Kel (Kell blood group glycoprotein homolog) in Mus musculus

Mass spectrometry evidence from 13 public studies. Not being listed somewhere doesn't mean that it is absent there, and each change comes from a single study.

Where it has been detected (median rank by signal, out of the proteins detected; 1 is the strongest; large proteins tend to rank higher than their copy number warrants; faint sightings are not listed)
  reticulocytes  #750 of 2000 (1 study)
  bone marrow  #1900 of 7600 (2 studies, 1400 to 2500)
  femur  #2100 of 6200 (1 study)
  pelvis  #2100 of 6100 (1 study)
  spleen  #2600 of 7500 (5 studies, 1700 to 4600)
  forearm bone  #2400 of 6400 (1 study)
  subcutaneous white adipose tissue  #2900 of 6100 (1 study)
  gonadal adipose tissue  #3000 of 6400 (1 study)
  lung  #3600 of 8300 (2 studies, 1700 to 5400)
  calvaria  #3000 of 4600 (1 study)
  kidney  #3800 of 5900 (1 study)

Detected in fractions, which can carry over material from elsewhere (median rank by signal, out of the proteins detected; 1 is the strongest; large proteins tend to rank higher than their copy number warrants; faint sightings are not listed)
  lung, integral membranes  #540 of 2200 (1 study)
  heart, mitochondria  #590 of 2000 (1 study)

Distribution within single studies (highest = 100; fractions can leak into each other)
  heart 100, brain 68, bone marrow 61, lung 49, down to kidney 19

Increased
  pancreas of mice | cerulein-induced acute pancreatitis vs sham | 6.2-fold (n=6)
  subcutaneous white adipose tissue of male C57BL/6J mice | cold (5 °C) vs thermoneutral (30 °C), 3 weeks | 2.1-fold (n=5)

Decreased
  spleen of C57BL/6J mice | 4 weeks vs 1 week of age | 1.9-fold (n=10)
  spleen of C57BL/6J mice | 8 weeks vs 4 weeks of age | 1.7-fold (n=10)